Oxysterol-binding protein (OSBPL8) in Macaca fascicularis

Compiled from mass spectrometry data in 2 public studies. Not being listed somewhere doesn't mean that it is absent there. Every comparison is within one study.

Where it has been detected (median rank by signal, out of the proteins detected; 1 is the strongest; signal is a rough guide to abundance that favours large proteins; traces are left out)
cerebral cortex; no. 1500 of 5300 (1 study)
spinal cord; no. 2700 of 5200 (1 study)
liver; no. 2900 of 4300 (1 study)